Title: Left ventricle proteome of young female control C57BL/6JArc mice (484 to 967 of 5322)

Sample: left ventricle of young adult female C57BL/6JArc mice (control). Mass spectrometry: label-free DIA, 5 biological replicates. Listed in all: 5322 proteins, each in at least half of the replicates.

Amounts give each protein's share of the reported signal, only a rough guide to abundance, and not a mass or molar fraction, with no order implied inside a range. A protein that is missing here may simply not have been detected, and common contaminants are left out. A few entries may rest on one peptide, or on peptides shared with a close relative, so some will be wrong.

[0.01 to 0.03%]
gene,protein
Abcb8,Mitochondrial potassium channel ATP-binding subunit
Abhd11,sn-1-specific diacylglycerol lipase ABHD11
Ablim1,Actin-binding LIM protein 1
Acaa1a,"3-ketoacyl-CoA thiolase A, peroxisomal"
Acp1,Low molecular weight phosphotyrosine protein phosphatase
Acsf2,"Medium-chain acyl-CoA ligase ACSF2, mitochondrial"
Actn4,Alpha-actinin-4
Actr1a,Alpha-centractin
Actr2,Actin-related protein 2
Adhfe1,"Hydroxyacid-oxoacid transhydrogenase, mitochondrial"
Afg3l2,Mitochondrial inner membrane m-AAA protease component AFG3L2
Agk,"Acylglycerol kinase, mitochondrial"
Agpat3,1-acyl-sn-glycerol-3-phosphate acyltransferase gamma
Ahcy,Adenosylhomocysteinase
Ak4,"Adenylate kinase 4, mitochondrial"
Akr1b7,Aldo-keto reductase family 1 member B7
Akr1b8,Aldose reductase-related protein 2
Akr7a2,Aflatoxin B1 aldehyde reductase member 2
Ank1,Ankyrin-1
Anp32a,Acidic leucine-rich nuclear phosphoprotein 32 family member A
Anxa11,Annexin A11
Anxa3,Annexin A3
Anxa7,Annexin A7
Apoa2,Apolipoprotein A-II
Apoa4,Apolipoprotein A-IV
Apobec2,C->U-editing enzyme APOBEC-2
Apoh,Beta-2-glycoprotein 1
Arf2,ADP-ribosylation factor 2
Arhgap31,Rho GTPase-activating protein 31
Arl6ip5,PRA1 family protein 3
Arl8b,ADP-ribosylation factor-like protein 8B
Arpc4,Actin-related protein 2/3 complex subunit 4
Art3,Ecto-ADP-ribosyltransferase 3
Asrgl1,Isoaspartyl peptidase/L-asparaginase
Atad1,Outer mitochondrial transmembrane helix translocase
Atp5pf,"ATP synthase peripheral stalk subunit F6, mitochondrial"
Axl,Tyrosine-protein kinase receptor UFO
Bcam,Basal cell adhesion molecule
Bckdha,"2-oxoisovalerate dehydrogenase subunit alpha, mitochondrial"
Bcl2l13,Bcl-2-like protein 13
Bpgm,Bisphosphoglycerate mutase
Bphl,Serine hydrolase BPHL
C3,Complement C3
Ca1,Carbonic anhydrase 1
Calm1/Calm2/Calm3,Calmodulin-1
Calr,Calreticulin
Camk2d,Calcium/calmodulin-dependent protein kinase type II subunit delta
Cand2,Cullin-associated NEDD8-dissociated protein 2
Cbr1,Carbonyl reductase [NADPH] 1
Cc2d1b,Coiled-coil and C2 domain-containing protein 1B
Cct2,T-complex protein 1 subunit beta
Cct3,T-complex protein 1 subunit gamma
Cct4,T-complex protein 1 subunit delta
Cct5,T-complex protein 1 subunit epsilon
Cct7,T-complex protein 1 subunit eta
Cdc42,Cell division control protein 42 homolog
Cep290,Centrosomal protein of 290 kDa
Ces1c,Carboxylesterase 1C
Cisd3,"CDGSH iron-sulfur domain-containing protein 3, mitochondrial"
Ckb,Creatine kinase B-type
Cltc,Clathrin heavy chain 1
Cmc2,COX assembly mitochondrial protein 2 homolog
Cnrip1,CB1 cannabinoid receptor-interacting protein 1
Col15a1,Collagen alpha-1(XV) chain
Col1a1,Collagen alpha-1(I) chain
Col6a2,Collagen alpha-2(VI) chain
Comt,Catechol O-methyltransferase
Coq7,"NADPH-dependent 3-demethoxyubiquinone 3-hydroxylase, mitochondrial"
Cox17,Cytochrome c oxidase copper chaperone
Cox6a1,"Cytochrome c oxidase subunit 6A1, mitochondrial"
Crip1,Cysteine-rich protein 1
Crocc,Rootletin
Ctnna1,Catenin alpha-1
Cyb5b,Cytochrome b5 type B
Cyb5r3,NADH-cytochrome b5 reductase 3
Dag1,Dystroglycan 1
Dars1,"Aspartate--tRNA ligase, cytoplasmic"
Dctn2,Dynactin subunit 2
Ddx3x,ATP-dependent RNA helicase DDX3X
Ddx5,Probable ATP-dependent RNA helicase DDX5
Dguok,"Deoxyguanosine kinase, mitochondrial"
Dhrs11,Dehydrogenase/reductase SDR family member 11
Dhrs7c,Dehydrogenase/reductase SDR family member 7C
Dmac1,Distal membrane-arm assembly complex protein 1
Dmd,Dystrophin
Dnaja2,DnaJ homolog subfamily A member 2
Dnm1l,Dynamin-1-like protein
Dnpep,Aspartyl aminopeptidase
Dpysl2,Dihydropyrimidinase-related protein 2
Dsp,Desmoplakin
Dync1h1,Cytoplasmic dynein 1 heavy chain 1
Echdc2,"Enoyl-CoA hydratase domain-containing protein 2, mitochondrial"
Echdc3,"Enoyl-CoA hydratase domain-containing protein 3, mitochondrial"
Eef1a1,Elongation factor 1-alpha 1
Eef1b,Elongation factor 1-beta
Ehd1,EH domain-containing protein 1
Eif4a2,Eukaryotic initiation factor 4A-II
Eif4h,Eukaryotic translation initiation factor 4H
Eif5a,Eukaryotic translation initiation factor 5A-1
Eloc,Elongin-C
Endog,"Endonuclease G, mitochondrial"
Eppk1,Epiplakin
Ethe1,"Persulfide dioxygenase ETHE1, mitochondrial"
Fabp5,Fatty acid-binding protein 5
Fam210a,Protein FAM210A
Fau,Ubiquitin-like FUBI-ribosomal protein eS30 fusion protein
Fech,"Ferrochelatase, mitochondrial"
Fga,Fibrinogen alpha chain
Fgb,Fibrinogen beta chain
Fhl1,Four and a half LIM domains protein 1
Fitm1,Fat storage-inducing transmembrane protein 1
Fitm2,Acyl-coenzyme A diphosphatase FITM2
Ftl1,Ferritin light chain 1
Fundc2,FUN14 domain-containing protein 2
Gart,Trifunctional purine biosynthetic protein adenosine-3
Gask1b,Golgi-associated kinase 1B
Gatc,"Glutamyl-tRNA(Gln) amidotransferase subunit C, mitochondrial"
Gbe1,"1,4-alpha-glucan-branching enzyme"
Gdi1,Rab GDP dissociation inhibitor alpha
Ghitm,Growth hormone-inducible transmembrane protein
Gk,Glycerol kinase
Glod4,Glyoxalase domain-containing protein 4
Glrx3,Glutaredoxin-3
Glud1,"Glutamate dehydrogenase 1, mitochondrial"
Gmpr,GMP reductase 1
Gpd1l,Glycerol-3-phosphate dehydrogenase 1-like protein
Gpx1,Glutathione peroxidase 1
Grhpr,Glyoxylate reductase/hydroxypyruvate reductase
Gsn,Gelsolin
Gstz1,Maleylacetoacetate isomerase
Gyg1,Glycogenin-1
Gys1,"Glycogen [starch] synthase, muscle"
H2az1/H2az2,Histone H2A.Z
Hmga1,High mobility group protein HMG-I/HMG-Y
Hmgb1,High mobility group protein B1
Hmgcl,"Hydroxymethylglutaryl-CoA lyase, mitochondrial"
Hnrnpa3,Heterogeneous nuclear ribonucleoprotein A3
Hnrnpab,Heterogeneous nuclear ribonucleoprotein A/B
Hnrnpd,Heterogeneous nuclear ribonucleoprotein D0
Hnrnph1,Heterogeneous nuclear ribonucleoprotein H
Hnrnpk,Heterogeneous nuclear ribonucleoprotein K
Hsd17b4,Peroxisomal multifunctional enzyme type 2
Hspa4,Heat shock 70 kDa protein 4
Hspb2,Heat shock protein beta-2
Htra2,"Serine protease HTRA2, mitochondrial"
Iars2,"Isoleucine--tRNA ligase, mitochondrial"
Idh1,Isocitrate dehydrogenase [NADP] cytoplasmic
Ighg/Ighg2a,"Ig gamma-2A chain C region, A allele"
Ighm,Immunoglobulin heavy constant mu
Igkc,Immunoglobulin kappa constant
Isca2,"Iron-sulfur cluster assembly 2 homolog, mitochondrial"
Itga7,Integrin alpha-7
Itgb1,Integrin beta-1
Jph2,Junctophilin-2
Kgd4,Alpha-ketoglutarate dehydrogenase component 4
Kng1,Kininogen-1
L2hgdh,"L-2-hydroxyglutarate dehydrogenase, mitochondrial"
Lamb2,Laminin subunit beta-2
Lap3,Cytosol aminopeptidase
Lmnb1,Lamin-B1
Lpl,Lipoprotein lipase
Lum,Lumican
Ly6c1,Lymphocyte antigen 6C1
Macf1,"Microtubule-actin cross-linking factor 1, isoforms 1/2/3/4"
Map4,Microtubule-associated protein 4
Mapt,Microtubule-associated protein tau
Mcee,"Methylmalonyl-CoA epimerase, mitochondrial"
Mcts1,Malignant T-cell-amplified sequence 1
Mdp1,Magnesium-dependent phosphatase 1
Micos10,MICOS complex subunit Mic10
Mlip,Muscular LMNA-interacting protein
Mlycd,"Malonyl-CoA decarboxylase, mitochondrial"
Mrpl12,Large ribosomal subunit protein bL12m
Mrpl9,Large ribosomal subunit protein bL9m
Mrrf,"Ribosome-recycling factor, mitochondrial"
Msra,Mitochondrial peptide methionine sulfoxide reductase
Msrb2,"Methionine-R-sulfoxide reductase B2, mitochondrial"
mt-Co3,Cytochrome c oxidase subunit 3
Mt-Cyb,Cytochrome b
mt-Nd2,NADH-ubiquinone oxidoreductase chain 2
Mtx1,Metaxin-1
Myadm,Myeloid-associated differentiation marker
Myh7,Myosin-7
Myh9,Myosin-9
Myl9,Myosin regulatory light polypeptide 9
Myot,Myotilin
Nap1l4,Nucleosome assembly protein 1-like 4
Naxd,ATP-dependent (S)-NAD(P)H-hydrate dehydratase
Ndufa1,NADH dehydrogenase [ubiquinone] 1 alpha subcomplex subunit 1
Ndufab1,"Acyl carrier protein, mitochondrial"
Ndufaf2,NADH dehydrogenase [ubiquinone] 1 alpha subcomplex assembly factor 2
Ndufaf3,NADH dehydrogenase [ubiquinone] 1 alpha subcomplex assembly factor 3
Ndufaf4,NADH dehydrogenase [ubiquinone] 1 alpha subcomplex assembly factor 4
Nfu1,"NFU1 iron-sulfur cluster scaffold homolog, mitochondrial"
Nit2,Omega-amidase NIT2
Npepps,Puromycin-sensitive aminopeptidase
Npm1,Nucleophosmin
Nqo2,Ribosyldihydronicotinamide dehydrogenase [quinone]
Nrap,Nebulin-related-anchoring protein
Nt5c3a,Cytosolic 5'-nucleotidase 3A
Nutf2,Nuclear transport factor 2
Ociad1,OCIA domain-containing protein 1
Opa1,"Dynamin-like GTPase OPA1, mitochondrial"
Opa3,Optic atrophy 3 protein homolog
Oxnad1,Oxidoreductase NAD-binding domain-containing protein 1
P03987,Ig gamma-3 chain C region
P4hb,Protein disulfide-isomerase
Pacsin3,Protein kinase C and casein kinase II substrate protein 3
Pafah1b1,Platelet-activating factor acetylhydrolase IB subunit beta
Paics,Bifunctional phosphoribosylaminoimidazole carboxylase/phosphoribosylaminoimidazole succinocarboxamide synthetase
Pc,"Pyruvate carboxylase, mitochondrial"
Pcbp1,Poly(rC)-binding protein 1
Pcmt1,Protein-L-isoaspartate(D-aspartate) O-methyltransferase
Pdia6,Protein disulfide-isomerase A6
Pdlim1,PDZ and LIM domain protein 1
Pgam1,Phosphoglycerate mutase 1
Pgm5,Phosphoglucomutase-like protein 5
Pgp,Glycerol-3-phosphate phosphatase
Phka2,"Phosphorylase b kinase regulatory subunit alpha, liver isoform"
Pkp2,Plakophilin-2
Plec,Plectin
Plin3,Perilipin-3
Plpbp,Pyridoxal phosphate homeostasis protein
Pm20d2,Xaa-Arg dipeptidase
Pmpca,Mitochondrial-processing peptidase subunit alpha
Pmpcb,Mitochondrial-processing peptidase subunit beta
Poglut1,Protein O-glucosyltransferase 1
Ppa1,Inorganic pyrophosphatase
Ppib,Peptidyl-prolyl cis-trans isomerase B
Ppp1cb,Serine/threonine-protein phosphatase PP1-beta catalytic subunit
Prkar1a,cAMP-dependent protein kinase type I-alpha regulatory subunit
Prps1,Ribose-phosphate pyrophosphokinase 1
Prxl2b,Prostamide/prostaglandin F synthase
Psma1,Proteasome subunit alpha type-1
Psma3,Proteasome subunit alpha type-3
Psma4,Proteasome subunit alpha type-4
Psma5,Proteasome subunit alpha type-5
Psma6,Proteasome subunit alpha type-6
Psma7,Proteasome subunit alpha type-7
Psmb1,Proteasome subunit beta type-1
Psmb6,Proteasome subunit beta type-6
Psmc3,26S proteasome regulatory subunit 6A
Psmc4,26S proteasome regulatory subunit 6B
Psmc5,26S proteasome regulatory subunit 8
Psme1,Proteasome activator complex subunit 1
Ptges3,Prostaglandin E synthase 3
Ptgr3,Prostaglandin reductase-3
Pygl,"Glycogen phosphorylase, liver form"
Rab11b,Ras-related protein Rab-11B
Rab14,Ras-related protein Rab-14
Rab1a,Ras-related protein Rab-1A
Rab7a,Ras-related protein Rab-7a
Rap1a,Ras-related protein Rap-1A
Rpl10,Large ribosomal subunit protein uL16
Rpl10a,Large ribosomal subunit protein uL1
Rpl11,Large ribosomal subunit protein uL5
Rpl12,Large ribosomal subunit protein uL11
Rpl13a,Large ribosomal subunit protein uL13
Rpl14,Large ribosomal subunit protein eL14
Rpl17,Large ribosomal subunit protein uL22
Rpl19,Large ribosomal subunit protein eL19
Rpl23,Large ribosomal subunit protein uL14
Rpl23a,Large ribosomal subunit protein uL23
Rpl26,Large ribosomal subunit protein uL24
Rpl27,Large ribosomal subunit protein eL27
Rpl30,Large ribosomal subunit protein eL30
Rpl31,Large ribosomal subunit protein eL31
Rpl34,Large ribosomal subunit protein eL34
Rpl35,Large ribosomal subunit protein uL29
Rpl36,Large ribosomal subunit protein eL36
Rpl36a,Large ribosomal subunit protein eL42
Rpl4,Large ribosomal subunit protein uL4
Rpl5,Large ribosomal subunit protein uL18
Rplp0,Large ribosomal subunit protein uL10
Rplp2,Large ribosomal subunit protein P2
Rps11,Small ribosomal subunit protein uS17
Rps12,Small ribosomal subunit protein eS12
Rps15a,Small ribosomal subunit protein uS8
Rps16,Small ribosomal subunit protein uS9
Rps17,Small ribosomal subunit protein eS17
Rps19,Small ribosomal subunit protein eS19
Rps2,Small ribosomal subunit protein uS5
Rps20,Small ribosomal subunit protein uS10
Rps21,Small ribosomal subunit protein eS21
Rps23,Small ribosomal subunit protein uS12
Rps26,Small ribosomal subunit protein eS26
Rps27,Small ribosomal subunit protein eS27
Rps27l,Small ribosomal subunit protein eS27-like
Rps3a,Small ribosomal subunit protein eS1
Rps4x,Small ribosomal subunit protein eS4
Rps5,Small ribosomal subunit protein uS7
Rps6,Small ribosomal subunit protein eS6
Rps7,Small ribosomal subunit protein eS7
Rps9,Small ribosomal subunit protein uS4
Rras2,Ras-related protein R-Ras2
Rtn3,Reticulon-3
Rtn4ip1,"NAD(P)H oxidoreductase RTN4IP1, mitochondrial"
S100a1,Protein S100-A1
Sar1b,Small COPII coat GTPase SAR1B
Sccpdh,Saccharopine dehydrogenase-like oxidoreductase
Sdhd,"Succinate dehydrogenase [ubiquinone] cytochrome b small subunit, mitochondrial"
Sema4b,Semaphorin-4B
Serbp1,SERPINE1 mRNA-binding protein 1
Serpina1c,Alpha-1-antitrypsin 1-3
Serpinh1,Serpin H1
Sgca,Alpha-sarcoglycan
Sgcd,Delta-sarcoglycan
Sgcg,Gamma-sarcoglycan
Sh3bgr,SH3 domain-binding glutamic acid-rich protein
Sirt5,"NAD-dependent protein deacylase sirtuin-5, mitochondrial"
Slc27a1,Long-chain fatty acid transport protein 1
Slc2a4,"Solute carrier family 2, facilitated glucose transporter member 4"
Slc4a1,Band 3 anion transport protein
Slc8a1,Sodium/calcium exchanger 1
Slirp,"SRA stem-loop-interacting RNA-binding protein, mitochondrial"
Slmap,Sarcolemmal membrane-associated protein
Smim20,Small integral membrane protein 20
Snf8,Vacuolar-sorting protein SNF8
Snta1,Alpha-1-syntrophin
Sptbn1,"Spectrin beta chain, non-erythrocytic 1"
Sqor,"Sulfide:quinone oxidoreductase, mitochondrial"
Sri,Sorcin
Srprb,Signal recognition particle receptor subunit beta
Ssbp1,"Single-stranded DNA-binding protein, mitochondrial"
Sspn,Sarcospan
St13,Hsc70-interacting protein
Stard8,StAR-related lipid transfer protein 8
Stip1,Stress-induced-phosphoprotein 1
Stom,Stomatin
Sumo2,Small ubiquitin-related modifier 2
Suox,"Sulfite oxidase, mitochondrial"
Syne1,Nesprin-1
Synpo,Synaptopodin
Taco1,Translational activator of cytochrome c oxidase 1
Tagln2,Transgelin-2
Taldo1,Transaldolase
Tango2,Transport and Golgi organization 2 homolog
Tcap,Telethonin
Tecr,Very-long-chain enoyl-CoA reductase
Tecrl,"Trans-2,3-enoyl-CoA reductase-like"
Tfam,"Transcription factor A, mitochondrial"
Timm44,Mitochondrial import inner membrane translocase subunit TIM44
Timm50,Mitochondrial import inner membrane translocase subunit TIM50
Tln2,Talin-2
Tmem126a,Transmembrane protein 126A
Tmem143,Transmembrane protein 143
Tmem205,Transmembrane protein 205
Tmem65,Transmembrane protein 65
Tmpo,"Lamina-associated polypeptide 2, isoforms beta/delta/epsilon/gamma"
Tns1,Tensin-1
Tomm40,Mitochondrial import receptor subunit TOM40 homolog
Tpm2,Tropomyosin beta chain
Tpm3,Tropomyosin alpha-3 chain
Tpt1,Translationally-controlled tumor protein
Tsfm,"Elongation factor Ts, mitochondrial"
Tuba1c,Tubulin alpha-1C chain
Tubb2a,Tubulin beta-2A chain
Tubb5,Tubulin beta-5 chain
Txnl1,Thioredoxin-like protein 1
Txnrd2,"Thioredoxin reductase 2, mitochondrial"
Ube2d3,Ubiquitin-conjugating enzyme E2 D3
Ube2l3,Ubiquitin-conjugating enzyme E2 L3
Ube2v1,Ubiquitin-conjugating enzyme E2 variant 1
Usp5,Ubiquitin carboxyl-terminal hydrolase 5
Uvrag,UV radiation resistance-associated protein
Vapb,Vesicle-associated membrane protein-associated protein B
Vcan,Versican core protein
Vps26a,Vacuolar protein sorting-associated protein 26A
Vps35,Vacuolar protein sorting-associated protein 35
Ybx1,Y-box-binding protein 1

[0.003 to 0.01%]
symbol,protein_name
Abcb7,"Iron-sulfur clusters transporter ABCB7, mitochondrial"
Acp6,Lysophosphatidic acid phosphatase type 6
Acsf3,"Malonate--CoA ligase ACSF3, mitochondrial"
Atad3a,ATPase family AAA domain-containing protein 3A
Atox1,Copper transport protein ATOX1
Bri3bp,BRI3-binding protein
Capns1,Calpain small subunit 1
Cav3,Caveolin-3
Cd81,CD81 antigen
Chpt1,Cholinephosphotransferase 1
Clpp,"ATP-dependent Clp protease proteolytic subunit, mitochondrial"
Cltb,Clathrin light chain B
Cmpk1,UMP-CMP kinase
Cmya5,Cardiomyopathy-associated protein 5
Cndp2,Cytosolic non-specific dipeptidase
Cp,Ceruloplasmin
Eif4b,Eukaryotic translation initiation factor 4B
Eml2,Echinoderm microtubule-associated protein-like 2
Eprs1,Bifunctional glutamate/proline--tRNA ligase
Fabp1,"Fatty acid-binding protein, liver"
Fah,Fumarylacetoacetase
Fahd1,"Oxaloacetate tautomerase FAHD1, mitochondrial"
Fblim1,Filamin-binding LIM protein 1
Fgg,Fibrinogen gamma chain
Fkbp4,Peptidyl-prolyl cis-trans isomerase FKBP4
Fxn,"Frataxin, mitochondrial"
Gnb1,Guanine nucleotide-binding protein G(I)/G(S)/G(T) subunit beta-1
Gpt,Alanine aminotransferase 1
Gpx3,Glutathione peroxidase 3
Hccs,Holocytochrome c-type synthase
Hdgf,Hepatoma-derived growth factor
Hmgn2,Non-histone chromosomal protein HMG-17
Hnrnpm,Heterogeneous nuclear ribonucleoprotein M
Hspa12b,Heat shock 70 kDa protein 12B
Hydin,Hydrocephalus-inducing protein
Igf2r,Cation-independent mannose-6-phosphate receptor
Ilk,Scaffold protein ILK
Impa1,Inositol monophosphatase 1
Ipo5,Importin-5
Klhl41,Kelch-like protein 41
Kpnb1,Importin subunit beta-1
Lamp1,Lysosome-associated membrane glycoprotein 1
Lta4h,Leukotriene A-4 hydrolase
Maoa,Amine oxidase [flavin-containing] A
Me1,NADP-dependent malic enzyme
Mmab,Corrinoid adenosyltransferase MMAB
Mrpl22,Large ribosomal subunit protein uL22m
Mrpl45,Large ribosomal subunit protein mL45
Mtap,S-methyl-5'-thioadenosine phosphorylase
Mtch1,Mitochondrial carrier homolog 1
Mtco1,Cytochrome c oxidase subunit 1
Mug1,Murinoglobulin-1
Myl12b,Myosin regulatory light chain 12B
Mylk3,Myosin light chain kinase 3
Myo1c,Unconventional myosin-Ic
Nexn,Nexilin
Nipa1,Magnesium transporter NIPA1
Nudt2,Bis(5'-nucleosyl)-tetraphosphatase [asymmetrical]
Ola1,Obg-like ATPase 1
P3h2,Prolyl 3-hydroxylase 2
Pacsin2,Protein kinase C and casein kinase substrate in neurons protein 2
Perm1,PGC-1 and ERR-induced regulator in muscle protein 1
Pfkl,"ATP-dependent 6-phosphofructokinase, liver type"
Pfn2,Profilin-2
Pgd,"6-phosphogluconate dehydrogenase, decarboxylating"
Popdc1,Popeye domain-containing protein 1
Prkaca,cAMP-dependent protein kinase catalytic subunit alpha
Psmb7,Proteasome subunit beta type-7
Psmc2,26S proteasome regulatory subunit 7
Psmd11,26S proteasome non-ATPase regulatory subunit 11
Psmd14,26S proteasome non-ATPase regulatory subunit 14
Psmd2,26S proteasome non-ATPase regulatory subunit 2
Ptges2,Prostaglandin E synthase 2
Pura,Transcriptional activator protein Pur-alpha
Rab1b,Ras-related protein Rab-1B
Rab2a,Ras-related protein Rab-2A
Rab5a,Ras-related protein Rab-5A
Rab6a,Ras-related protein Rab-6A
Rnh1,Ribonuclease inhibitor
Rpl18a,Large ribosomal subunit protein eL20
Rpl24,Large ribosomal subunit protein eL24
Rpl28,Large ribosomal subunit protein eL28
Rpl32,Large ribosomal subunit protein eL32
Rpl35a,Large ribosomal subunit protein eL33
Rps15,Small ribosomal subunit protein uS19
Rsu1,Ras suppressor protein 1
Rtn4,Reticulon-4
Sart1,U4/U6.U5 tri-snRNP-associated protein 1
Shmt2,"Serine hydroxymethyltransferase, mitochondrial"
Slc25a40,Mitochondrial glutathione transporter SLC25A40
Slit2,Slit homolog 2 protein
Sord,Sorbitol dehydrogenase
Srsf1,Serine/arginine-rich splicing factor 1
Srsf3,Serine/arginine-rich splicing factor 3
Syngr2,Synaptogyrin-2
Synpo2l,Synaptopodin 2-like protein
Tagln,Transgelin
Timm17b,Mitochondrial import inner membrane translocase subunit Tim17-B
Timm23,Mitochondrial import inner membrane translocase subunit Tim23
Tln1,Talin-1
Tmem109,Voltage-gated monoatomic cation channel TMEM109
Tmem11,"Transmembrane protein 11, mitochondrial"
Tmx4,Thioredoxin-related transmembrane protein 4
Tomm22,Mitochondrial import receptor subunit TOM22 homolog
Trdn,Triadin
Txndc17,Thioredoxin domain-containing protein 17
Ube2k,Ubiquitin-conjugating enzyme E2 K
Ube2m,NEDD8-conjugating enzyme Ubc12
Unc45b,Protein unc-45 homolog B
Vamp3,Vesicle-associated membrane protein 3
Vapa,Vesicle-associated membrane protein-associated protein A
Wars1,"Tryptophan--tRNA ligase, cytoplasmic"
Washc4,WASH complex subunit 4
Ywhab,14-3-3 protein beta/alpha